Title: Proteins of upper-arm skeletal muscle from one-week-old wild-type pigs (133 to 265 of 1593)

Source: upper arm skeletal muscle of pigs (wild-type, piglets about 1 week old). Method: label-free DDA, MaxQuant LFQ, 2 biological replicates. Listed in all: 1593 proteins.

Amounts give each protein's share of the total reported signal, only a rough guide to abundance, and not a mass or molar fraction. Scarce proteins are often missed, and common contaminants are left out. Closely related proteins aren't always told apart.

Rank	Gene or accession	Protein	Share (%)	Found in
133	XP_005655336.1	very long-chain specific acyl-CoA dehydrogenase, mitochondrial isoform X3	0.058	2/2
134	XP_013851968.1	collagen alpha-1(XIV) chain isoform X3	0.058	2/2
135	XP_005666120.1	heat shock protein HSP 90-beta isoform X1	0.058	2/2
136	XP_005666204.1	cytochrome c oxidase subunit 5A, mitochondrial	0.057	2/2
137	FBN1	Fibrillin-1	0.056	2/2
138	TNNC1	Troponin C, slow skeletal and cardiac muscles	0.055	2/2
139	XP_020941477.1	mimecan isoform X1	0.055	2/2
140	XP_005672173.1	NADH-ubiquinone oxidoreductase 75 kDa subunit, mitochondrial	0.055	2/2
141	CA3	Carbonic anhydrase 3	0.054	2/2
142	NP_001258644.1	laminin subunit gamma-1 precursor	0.053	2/2
143	ATP2A2	Sarcoplasmic/endoplasmic reticulum calcium ATPase 2	0.053	2/2
144	XP_005661752.1	stress-70 protein, mitochondrial	0.052	2/2
145	ATP5PO	ATP synthase peripheral stalk subunit OSCP, mitochondrial	0.051	2/2
146	NP_001230268.1	lumican precursor	0.051	2/2
147	SDHA	Succinate dehydrogenase [ubiquinone] flavoprotein subunit, mitochondrial	0.051	2/2
148	NP_001072131.1	protein DJ-1	0.05	2/2
149	XP_020930148.1	myc box-dependent-interacting protein 1 isoform X34	0.05	2/2
150	XP_020949365.1	cytochrome c oxidase subunit 4 isoform 1, mitochondrial	0.049	2/2
151	XP_005655471.1	AMP deaminase 1 isoform X3	0.049	2/2
152	XP_020935209.1	dystrophin isoform X8	0.049	2/2
153	NP_001231327.1	pyruvate dehydrogenase E1 component subunit beta, mitochondrial	0.048	2/2
154	NP_001231613.1	ATP synthase subunit d, mitochondrial	0.048	2/2
155	XP_020940122.1	laminin subunit alpha-2	0.048	2/2
156	CYCS	Cytochrome c	0.048	2/2
157	XP_020951192.1	myomesin-3 isoform X1	0.047	2/2
158	XP_020934718.1	2-oxoglutarate dehydrogenase, mitochondrial isoform X1	0.046	2/2
159	HSPA1B	Heat shock 70 kDa protein 1B	0.045	2/2
160	VCL	Vinculin	0.045	2/2
161	NP_001157984.1	phosphate carrier protein, mitochondrial	0.045	2/2
162	NP_001230584.1	collagen alpha-2(I) chain precursor	0.045	2/2
163	PDLIM3	PDZ and LIM domain protein 3	0.044	2/2
164	XP_003123039.1	ATP synthase subunit delta, mitochondrial	0.043	2/2
165	XP_020932660.1	NAD(P) transhydrogenase, mitochondrial isoform X1	0.043	2/2
166	XP_005669546.1	microtubule-associated protein 4 isoform X6	0.043	2/2
167	XP_020934641.1	heterogeneous nuclear ribonucleoproteins A2/B1 isoform X3	0.042	2/2
168	IDH3A	Isocitrate dehydrogenase [NAD] subunit alpha, mitochondrial	0.041	2/2
169	ETFB	Electron transfer flavoprotein subunit beta	0.041	2/2
170	TNNT1	Troponin T, slow skeletal muscle	0.041	2/2
171	DLD	Dihydrolipoyl dehydrogenase, mitochondrial	0.04	2/2
172	XP_005662597.1	reticulon-4 isoform X1	0.04	2/2
173	MT-CO2	Cytochrome c oxidase subunit 2	0.04	2/2
174	FH	Fumarate hydratase, mitochondrial	0.039	2/2
175	VCP	Transitional endoplasmic reticulum ATPase	0.038	2/2
176	CFL2	Cofilin-2	0.038	2/2
177	XP_020921244.1	succinate--CoA ligase	0.038	2/2
178	XP_020945654.1	calsequestrin-2	0.038	2/2
179	NP_001034835.1	fatty acid-binding protein, epidermal	0.037	2/2
180	NP_001193276.1	periostin isoform 1 precursor	0.037	2/2
181	XP_005653783.1	myosin-binding protein H isoform X1	0.037	2/2
182	XP_005660855.3	elongation factor 1-gamma	0.037	2/2
183	FABP4	Fatty acid-binding protein, adipocyte	0.037	2/2
184	XP_003124563.3	elongation factor Tu, mitochondrial	0.036	2/2
185	RACK1	Small ribosomal subunit protein RACK1	0.036	2/2
186	NP_001182041.1	protein disulfide-isomerase A3 precursor	0.036	2/2
187	NP_001229990.1	alpha-actinin-1	0.036	2/2
188	XP_001928934.3	C->U-editing enzyme APOBEC-2	0.035	2/2
189	RPSA	Small ribosomal subunit protein uS2	0.035	2/2
190	XP_020919682.1	heterogeneous nuclear ribonucleoprotein K isoform X2	0.035	2/2
191	XP_020937155.1	adenylosuccinate synthetase isozyme 1 isoform X1	0.035	2/2
192	XP_005664555.1	cytochrome c oxidase subunit 6B1 isoform X1	0.034	2/2
193	NP_001231403.1	peroxiredoxin-2	0.034	2/2
194	XP_020956671.1	WD repeat-containing protein 1	0.034	2/2
195	XP_020920662.1	ATP synthase subunit gamma, mitochondrial isoform X2	0.034	2/2
196	XP_013848274.2	collagen alpha-1(XII) chain isoform X2	0.034	2/2
197	XP_020954051.1	protein NDRG2 isoform X2	0.033	2/2
198	XP_001927830.4	78 kDa glucose-regulated protein isoform X2	0.033	2/2
199	NP_001020387.1	histone H1.2-like protein	0.033	2/2
200	NP_001231345.1	profilin-1	0.033	2/2
201	XP_003133690.2	fibronectin	0.032	2/2
202	XP_020923476.1	eukaryotic translation initiation factor 5A-1 isoform X2	0.032	2/2
203	XP_020946118.1	elongation factor 1-delta isoform X2	0.032	2/2
204	NP_001182437.1	glycogen	0.032	2/2
205	NP_001302639.1	tubulin alpha-1A chain	0.032	2/2
206	XP_020919722.1	troponin I, slow skeletal muscle isoform X1	0.031	2/2
207	NP_001231795.1	60S acidic ribosomal protein P2	0.031	2/2
208	XP_020943881.1	spectrin beta chain, non-erythrocytic 1 isoform X1	0.031	2/2
209	XP_020921708.1	clathrin heavy chain 1 isoform X3	0.031	2/2
210	XP_003125211.1	calmodulin	0.031	2/2
211	XP_005662019.1	14-3-3 protein gamma	0.03	2/2
212	XP_003360292.2	pyruvate dehydrogenase E1 component subunit alpha, somatic form, mitochondrial	0.03	2/2
213	XP_020922642.1	polymerase I and transcript release factor	0.03	2/2
214	XP_003130317.3	laminin subunit beta-1	0.03	2/2
215	XP_020955153.1	acyl-coenzyme A thioesterase 1-like	0.03	2/2
216	XP_005662305.1	asporin isoform X1	0.029	2/2
217	XP_020931181.1	calcium-binding mitochondrial carrier protein Aralar1 isoform X4	0.029	2/2
218	XP_020940050.1	PDZ and LIM domain protein 7 isoform X11	0.029	2/2
219	XP_020942944.1	MICOS complex subunit MIC60 isoform X5	0.029	2/2
220	HMGB1	High mobility group protein B1	0.029	2/2
221	XP_020946619.1	parvalbumin alpha isoform X2	0.029	2/2
222	XP_003122486.1	NADH dehydrogenase	0.028	2/2
223	XP_005656086.1	F-actin-capping protein subunit beta isoform X2	0.028	2/2
224	NP_001093665.1	eukaryotic initiation factor 4A-II	0.028	2/2
225	XP_020946854.1	carnitine O-palmitoyltransferase 1, muscle isoform isoform X1	0.028	2/2
226	XP_003129266.2	annexin A5	0.028	2/2
227	XP_020941276.1	histone-lysine N-methyltransferase SMYD1 isoform X1	0.027	2/2
228	XP_020920078.1	atypical kinase COQ8A, mitochondrial	0.027	2/2
229	XP_020921943.1	myosin-13	0.027	1/2
230	XP_020956357.1	synaptopodin-2 isoform X1	0.027	2/2
231	HADH	Hydroxyacyl-coenzyme A dehydrogenase, mitochondrial	0.027	2/2
232	RPS3	Small ribosomal subunit protein uS3	0.027	2/2
233	LMCD1	LIM and cysteine-rich domains protein 1	0.027	2/2
234	ATP1A2	Sodium/potassium-transporting ATPase subunit alpha-2	0.027	2/2
235	XP_003125105.1	poly(rC)-binding protein 1	0.026	2/2
236	HSP90B1	Endoplasmin	0.026	2/2
237	XP_020922086.1	protein disulfide-isomerase	0.026	2/2
238	AKR1B1	Aldo-keto reductase family 1 member B1	0.025	2/2
239	ACADL	Long-chain specific acyl-CoA dehydrogenase, mitochondrial	0.025	2/2
240	NP_999292.2	superoxide dismutase	0.025	2/2
241	XP_005667358.1	acetyl-CoA acetyltransferase, mitochondrial isoform X1	0.025	2/2
242	XP_020936397.1	filamin-A isoform X10	0.024	2/2
243	NP_001177126.1	NADH dehydrogenase	0.024	2/2
244	XP_020929418.1	nidogen-1 isoform X2	0.024	2/2
245	SMPX	Small muscular protein	0.024	2/2
246	NP_001231042.1	fibrinogen beta chain precursor	0.024	2/2
247	XP_020923425.1	mitochondrial 2-oxoglutarate/malate carrier protein isoform X1	0.024	2/2
248	VDAC3	Non-selective voltage-gated ion channel VDAC3	0.023	2/2
249	DBI	Acyl-CoA-binding protein	0.023	2/2
250	ACADM	Medium-chain specific acyl-CoA dehydrogenase, mitochondrial	0.023	2/2
251	COX5B	Cytochrome c oxidase subunit 5B, mitochondrial	0.023	2/2
252	XP_003127050.1	cytochrome b-c1 complex subunit Rieske, mitochondrial	0.023	2/2
253	NP_001033089.1	peptidyl-prolyl cis-trans isomerase FKBP1A	0.023	2/2
254	CALR	Calreticulin	0.023	2/2
255	XP_020922357.1	muscle-related coiled-coil protein	0.022	2/2
256	XP_005663322.1	nestin	0.022	2/2
257	XP_020942022.1	protein NipSnap homolog 2	0.022	2/2
258	XP_020955035.1	spectrin beta chain, erythrocytic	0.022	2/2
259	XP_003125231.4	leucine-rich PPR motif-containing protein, mitochondrial	0.022	2/2
260	XP_020947462.1	nascent polypeptide-associated complex subunit alpha isoform X1	0.022	2/2
261	GDI2	Rab GDP dissociation inhibitor beta	0.022	2/2
262	XP_020952403.1	peroxiredoxin-1	0.022	2/2
263	XP_020957142.1	fibrinogen alpha chain isoform X1	0.021	2/2
264	XP_003355292.1	ATP synthase F(0) complex subunit B1, mitochondrial	0.021	2/2
265	HP	Haptoglobin	0.021	1/2